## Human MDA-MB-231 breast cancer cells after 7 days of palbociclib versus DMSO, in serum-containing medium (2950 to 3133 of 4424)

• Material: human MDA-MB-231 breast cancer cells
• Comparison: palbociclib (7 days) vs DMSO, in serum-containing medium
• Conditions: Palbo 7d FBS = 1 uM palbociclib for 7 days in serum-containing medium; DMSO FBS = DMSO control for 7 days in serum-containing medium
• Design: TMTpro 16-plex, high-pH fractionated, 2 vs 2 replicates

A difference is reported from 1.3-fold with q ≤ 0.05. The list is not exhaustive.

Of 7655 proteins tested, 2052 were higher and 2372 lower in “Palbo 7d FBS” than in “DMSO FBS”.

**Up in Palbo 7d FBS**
• Saccharopine dehydrogenase-like oxidoreductase (SCCPDH) | 1.4x, 2/2 agree
• Opioid growth factor receptor-like protein 1 (OGFRL1) | 1.4x, 2/2 agree
• RB1-inducible coiled-coil protein 1 (RB1CC1) | 1.4x, 2/2 agree
• Sarcoplasmic/endoplasmic reticulum calcium ATPase 2 (ATP2A2) | 1.4x, 2/2 agree
• NADH dehydrogenase [ubiquinone] iron-sulfur protein 5 (NDUFS5) | 1.4x, 2/2 agree
• Dynamin-2 (DNM2) | 1.4x, 2/2 agree
• Transcription factor E3 (TFE3) | 1.4x, 2/2 agree
• SHC-transforming protein 1 (SHC1) | 1.4x, 2/2 agree
• E3 ubiquitin-protein ligase TRIM4 (TRIM4) | 1.4x, 2/2 agree
• Sodium/hydrogen exchanger 6 (SLC9A6) | 1.4x, 2/2 agree
• Cytochrome c oxidase subunit 6C (COX6C) | 1.4x, 2/2 agree
• Pleckstrin homology domain-containing family A member 1 (PLEKHA1) | 1.4x, 2/2 agree
• Transcription factor RelB (RELB) | 1.4x, 2/2 agree
• Glycogenin-1 (GYG1) | 1.4x, 2/2 agree
• FYVE and coiled-coil domain-containing protein 1 (FYCO1) | 1.4x, 2/2 agree
• Dolichyl-diphosphooligosaccharide--protein glycosyltransferase subunit 2 (RPN2) | 1.4x, 2/2 agree
• Serpin B9 (SERPINB9) | 1.4x, 2/2 agree
• Transient receptor potential cation channel subfamily M member 7 (TRPM7) | 1.4x, 2/2 agree
• Protein FAM3C (FAM3C) | 1.4x, 2/2 agree
• Sorting nexin-3 (SNX3) | 1.4x, 2/2 agree
• GTPase HRas (HRAS) | 1.4x, 2/2 agree
• Palmitoyltransferase ZDHHC5 (ZDHHC5) | 1.4x, 2/2 agree
• Ragulator complex protein LAMTOR5 (LAMTOR5) | 1.4x, 2/2 agree
• E3 ubiquitin-protein ligase TRIM34 (TRIM34) | 1.4x, 2/2 agree
• Multifunctional procollagen lysine hydroxylase and glycosyltransferase LH3 (PLOD3) | 1.4x, 2/2 agree
• Tectonin beta-propeller repeat-containing protein 2 (TECPR2) | 1.4x, 2/2 agree
• SH3 domain-binding protein 2 (SH3BP2) | 1.4x, 2/2 agree
• Leucine zipper transcription factor-like protein 1 (LZTFL1) | 1.4x, 2/2 agree
• Dynein light chain Tctex-type 3 (DYNLT3) | 1.4x, 2/2 agree
• ELMO domain-containing protein 2 (ELMOD2) | 1.4x, 2/2 agree
• Adenosine 5'-monophosphoramidase HINT3 (HINT3) | 1.4x, 2/2 agree
• Transmembrane protein 120B (TMEM120B) | 1.4x, 2/2 agree
• Acyl-coenzyme A thioesterase 13 (ACOT13) | 1.4x, 2/2 agree
• Ubiquitin-protein ligase E3B (UBE3B) | 1.4x, 2/2 agree
• Actin-related protein 2/3 complex subunit 3 (ARPC3) | 1.4x, 2/2 agree
• NADH dehydrogenase [ubiquinone] iron-sulfur protein 6, mitochondrial (NDUFS6) | 1.4x, 2/2 agree
• Small ribosomal subunit protein uS14m (MRPS14) | 1.4x, 2/2 agree
• Serine/threonine-protein kinase OSR1 (OXSR1) | 1.4x, 2/2 agree
• NADH dehydrogenase [ubiquinone] 1 beta subcomplex subunit 8, mitochondrial (NDUFB8) | 1.4x, 2/2 agree
• Serine-rich coiled-coil domain-containing protein 2 (CCSER2) | 1.4x, 2/2 agree
• Protein N-terminal asparagine amidohydrolase (NTAN1) | 1.4x, 2/2 agree
• Cytohesin-1 (CYTH1) | 1.4x, 2/2 agree
• Extended synaptotagmin-1 (ESYT1) | 1.4x, 2/2 agree
• NAD-dependent protein deacetylase sirtuin-2 (SIRT2) | 1.4x, 2/2 agree
• Serine/threonine-protein kinase D2 (PRKD2) | 1.4x, 2/2 agree
• Golgi resident protein GCP60 (ACBD3) | 1.4x, 2/2 agree
• Coatomer subunit alpha (COPA) | 1.4x, 2/2 agree
• Protein-tyrosine sulfotransferase 1 (TPST1) | 1.4x, 2/2 agree
• Dolichyl-diphosphooligosaccharide--protein glycosyltransferase subunit TUSC3 (TUSC3) | 1.4x, 2/2 agree
• 5-cytosine rRNA methyltransferase NSUN4 (NSUN4) | 1.4x, 2/2 agree
• 3-phosphoinositide-dependent protein kinase 1 (PDPK1) | 1.4x, 2/2 agree
• Phosphatidylinositol 4-phosphate 5-kinase type-1 gamma (PIP5K1C) | 1.4x, 2/2 agree
• Coiled-coil domain-containing protein 9B (CCDC9B) | 1.4x, 2/2 agree
• Moesin (MSN) | 1.4x, 2/2 agree
• Palmitoyltransferase ZDHHC20 (ZDHHC20) | 1.4x, 2/2 agree
• Serine/threonine-protein kinase 38 (STK38) | 1.4x, 2/2 agree
• Succinate dehydrogenase assembly factor 4, mitochondrial (SDHAF4) | 1.4x, 2/2 agree
• 5'-nucleotidase domain-containing protein 3 (NT5DC3) | 1.4x, 2/2 agree
• Sprouty-related, EVH1 domain-containing protein 1 (SPRED1) | 1.4x, 2/2 agree
• SH3 domain-binding protein 5-like (SH3BP5L) | 1.4x, 2/2 agree
• Apoptosis-associated speck-like protein containing a CARD (PYCARD) | 1.4x, 2/2 agree
• BBSome complex member BBS7 (BBS7) | 1.4x, 2/2 agree
• Vacuolar protein sorting-associated protein 8 homolog (VPS8) | 1.4x, 2/2 agree
• Staphylococcal nuclease domain-containing protein 1 (SND1) | 1.4x, 2/2 agree
• Dynactin subunit 5 (DCTN5) | 1.4x, 2/2 agree
• Sorting nexin-9 (SNX9) | 1.4x, 2/2 agree
• Transmembrane 9 superfamily member 4 (TM9SF4) | 1.4x, 2/2 agree
• Coiled-coil domain-containing protein 127 (CCDC127) | 1.4x, 2/2 agree
• Interferon alpha/beta receptor 1 (IFNAR1) | 1.4x, 2/2 agree
• Tudor domain-containing protein 7 (TDRD7) | 1.4x, 2/2 agree
• Actin-related protein 3 (ACTR3) | 1.4x, 2/2 agree
• Uncharacterized protein C1orf50 (C1orf50) | 1.4x, 2/2 agree
• BH3-interacting domain death agonist (BID) | 1.4x, 2/2 agree
• Mitogen-activated protein kinase kinase kinase 5 (MAP3K5) | 1.4x, 2/2 agree
• Reticulophagy regulator 2 (RETREG2) | 1.4x, 2/2 agree
• Mitochondrial carrier homolog 1 (MTCH1) | 1.4x, 2/2 agree
• UPF0598 protein C8orf82 (C8orf82) | 1.4x, 2/2 agree
• Ectopic P granules protein 5 homolog (EPG5) | 1.4x, 2/2 agree
• Omega-amidase NIT2 (NIT2) | 1.4x, 2/2 agree
• Microtubule-actin cross-linking factor 1, isoforms 1/2/3/4/5 (MACF1) | 1.4x, 2/2 agree
• Tetratricopeptide repeat protein 38 (TTC38) | 1.4x, 2/2 agree
• Microtubule-associated protein 1S (MAP1S) | 1.4x, 2/2 agree
• RAC-alpha serine/threonine-protein kinase (AKT1) | 1.4x, 2/2 agree
• Medium-chain specific acyl-CoA dehydrogenase, mitochondrial (ACADM) | 1.4x, 2/2 agree
• Coiled-coil domain-containing protein 28A (CCDC28A) | 1.4x, 2/2 agree
• Torsin-4A (TOR4A) | 1.4x, 2/2 agree
• Transcription regulator protein BACH1 (BACH1) | 1.4x, 2/2 agree
• PDZ domain-containing protein GIPC1 (GIPC1) | 1.4x, 2/2 agree
• MAP/microtubule affinity-regulating kinase 4 (MARK4) | 1.4x, 2/2 agree
• E3 ubiquitin-protein ligase RNF213 (RNF213) | 1.4x, 2/2 agree
• BET1-like protein (BET1L) | 1.4x, 2/2 agree
• Multiple coagulation factor deficiency protein 2 (MCFD2) | 1.4x, 2/2 agree

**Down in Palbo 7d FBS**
• Interleukin enhancer-binding factor 3 (ILF3) | 1.6x, 2/2 agree
• Putative RNA-binding protein Luc7-like 2 (LUC7L2) | 1.6x, 2/2 agree
• Mediator of DNA damage checkpoint protein 1 (MDC1) | 1.6x, 2/2 agree
• Zinc finger protein 609 (ZNF609) | 1.6x, 2/2 agree
• Centrosome-associated protein 350 (CEP350) | 1.6x, 2/2 agree
• TOX high mobility group box family member 4 (TOX4) | 1.6x, 2/2 agree
• Protein MIS12 homolog (MIS12) | 1.6x, 2/2 agree
• ATP-dependent RNA helicase DDX51 (DDX51) | 1.6x, 2/2 agree
• Arpin (ARPIN) | 1.6x, 2/2 agree
• LIM domain-containing protein 2 (LIMD2) | 1.6x, 2/2 agree
• Atlastin-2 (ATL2) | 1.6x, 2/2 agree
• Programmed cell death protein 5 (PDCD5) | 1.6x, 2/2 agree
• YTH domain-containing protein 1 (YTHDC1) | 1.6x, 2/2 agree
• Sex comb on midleg-like protein 2 (SCML2) | 1.6x, 2/2 agree
• Bcl-2-associated transcription factor 1 (BCLAF1) | 1.6x, 2/2 agree
• Eukaryotic translation initiation factor 3 subunit G (EIF3G) | 1.6x, 2/2 agree
• Tetratricopeptide repeat protein 12 (TTC12) | 1.6x, 2/2 agree
• Nuclear receptor coactivator 5 (NCOA5) | 1.6x, 2/2 agree
• Tuftelin-interacting protein 11 (TFIP11) | 1.6x, 2/2 agree
• DNA-directed RNA polymerase II subunit RPB3 (POLR2C) | 1.6x, 2/2 agree
• E3 ubiquitin-protein ligase RBBP6 (RBBP6) | 1.6x, 2/2 agree
• Protein timeless homolog (TIMELESS) | 1.6x, 2/2 agree
• Little elongation complex subunit 2 (ICE2) | 1.6x, 2/2 agree
• THO complex subunit 1 (THOC1) | 1.6x, 2/2 agree
• Tubulin epsilon and delta complex protein 2 (TEDC2) | 1.6x, 2/2 agree
• Tyrosine-protein kinase receptor UFO (AXL) | 1.6x, 2/2 agree
• Coiled-coil domain-containing protein 167 (CCDC167) | 1.6x, 2/2 agree
• DNA-directed RNA polymerase II subunit RPB11-a (POLR2J) | 1.6x, 2/2 agree
• Zinc finger protein Rlf (RLF) | 1.6x, 2/2 agree
• Ubiquitin carboxyl-terminal hydrolase 48 (USP48) | 1.6x, 2/2 agree
• Nucleoporin NUP188 (NUP188) | 1.6x, 2/2 agree
• Ubiquitin-conjugating enzyme E2 G1 (UBE2G1) | 1.6x, 2/2 agree
• THO complex subunit 5 (THOC5) | 1.6x, 2/2 agree
• 26S proteasome non-ATPase regulatory subunit 2 (PSMD2) | 1.6x, 2/2 agree
• ATP-dependent RNA helicase DDX42 (DDX42) | 1.6x, 2/2 agree
• Methionine adenosyltransferase 2 subunit beta (MAT2B) | 1.6x, 2/2 agree
• NAD-dependent protein deacetylase sirtuin-7 (SIRT7) | 1.6x, 2/2 agree
• Nucleolar protein 9 (NOP9) | 1.6x, 2/2 agree
• Nuclear pore complex protein Nup155 (NUP155) | 1.6x, 2/2 agree
• tRNA (cytosine(72)-C(5))-methyltransferase NSUN6 (NSUN6) | 1.6x, 2/2 agree
• Mediator of RNA polymerase II transcription subunit 29 (MED29) | 1.6x, 2/2 agree
• Ubiquitin carboxyl-terminal hydrolase 42 (USP42) | 1.6x, 2/2 agree
• Large ribosomal subunit protein eL8 (RPL7A) | 1.6x, 2/2 agree
• Caspase-2 (CASP2) | 1.6x, 2/2 agree
• AT-rich interactive domain-containing protein 2 (ARID2) | 1.6x, 2/2 agree
• Mediator of RNA polymerase II transcription subunit 4 (MED4) | 1.6x, 2/2 agree
• UDP-N-acetylhexosamine pyrophosphorylase (UAP1) | 1.6x, 2/2 agree
• Hypoxanthine-guanine phosphoribosyltransferase (HPRT1) | 1.6x, 2/2 agree
• UBX domain-containing protein 7 (UBXN7) | 1.6x, 2/2 agree
• Large ribosomal subunit protein uL3 (RPL3) | 1.6x, 2/2 agree
• Mediator of RNA polymerase II transcription subunit 1 (MED1) | 1.6x, 2/2 agree
• Mediator of RNA polymerase II transcription subunit 31 (MED31) | 1.6x, 2/2 agree
• Transcription initiation factor TFIID subunit 11 (TAF11) | 1.6x, 2/2 agree
• E3 ubiquitin-protein ligase UHRF2 (UHRF2) | 1.6x, 2/2 agree
• DNA-directed RNA polymerase II subunit GRINL1A (POLR2M) | 1.6x, 2/2 agree
• Protein KTI12 homolog (KTI12) | 1.6x, 2/2 agree
• H/ACA ribonucleoprotein complex subunit DKC1 (DKC1) | 1.6x, 2/2 agree
• PR domain zinc finger protein 2 (PRDM2) | 1.6x, 2/2 agree
• Muskelin (MKLN1) | 1.6x, 2/2 agree
• dCTP pyrophosphatase 1 (DCTPP1) | 1.6x, 2/2 agree
• Ubiquitin-like protein 5 (UBL5) | 1.6x, 2/2 agree
• Ubinuclein-2 (UBN2) | 1.6x, 2/2 agree
• Protein SCAF11 (SCAF11) | 1.6x, 2/2 agree
• WD repeat-containing protein 70 (WDR70) | 1.6x, 2/2 agree
• R3H and coiled-coil domain-containing protein 1 (R3HCC1) | 1.6x, 2/2 agree
• Rho GTPase-activating protein 39 (ARHGAP39) | 1.6x, 2/2 agree
• Methylcytosine dioxygenase TET2 (TET2) | 1.6x, 2/2 agree
• Heat shock cognate 71 kDa protein (HSPA8) | 1.6x, 2/2 agree
• RNA polymerase II-associated protein 3 (RPAP3) | 1.6x, 2/2 agree
• Neutral amino acid transporter B(0) (SLC1A5) | 1.6x, 2/2 agree
• Negative elongation factor B (NELFB) | 1.6x, 2/2 agree
• Zinc finger HIT domain-containing protein 2 (ZNHIT2) | 1.6x, 2/2 agree
• Histone-lysine N-methyltransferase 2C (KMT2C) | 1.6x, 2/2 agree
• Atrophin-1 (ATN1) | 1.6x, 2/2 agree
• AMMECR1-like protein (AMMECR1L) | 1.6x, 2/2 agree
• Large ribosomal subunit protein uL11 (RPL12) | 1.6x, 2/2 agree
• Polypyrimidine tract-binding protein 2 (PTBP2) | 1.6x, 2/2 agree
• Stathmin (STMN1) | 1.6x, 2/2 agree
• Bromodomain adjacent to zinc finger domain protein 2A (BAZ2A) | 1.6x, 2/2 agree
• RNA-binding protein 10 (RBM10) | 1.6x, 2/2 agree
• Enhancer of mRNA-decapping protein 3 (EDC3) | 1.6x, 2/2 agree
• Peptidyl-prolyl cis-trans isomerase H (PPIH) | 1.6x, 2/2 agree
• U1 small nuclear ribonucleoprotein 70 kDa (SNRNP70) | 1.6x, 2/2 agree
• Ribonuclease P protein subunit p14 (RPP14) | 1.6x, 2/2 agree
• Large ribosomal subunit protein uL4 (RPL4) | 1.6x, 2/2 agree
• Cleavage stimulation factor subunit 2 tau variant (CSTF2T) | 1.6x, 2/2 agree
• Muscleblind-like protein 1 (MBNL1) | 1.6x, 2/2 agree
• Cytochrome c oxidase assembly protein COX18, mitochondrial (COX18) | 1.6x, 2/2 agree
• Eukaryotic translation initiation factor 4 gamma 1 (EIF4G1) | 1.6x, 2/2 agree
• Cap-specific mRNA (nucleoside-2'-O-)-methyltransferase 1 (CMTR1) | 1.6x, 2/2 agree
• TATA box-binding protein-like 1 (TBPL1) | 1.6x, 2/2 agree
• Rab11 family-interacting protein 2 (RAB11FIP2) | 1.6x, 2/2 agree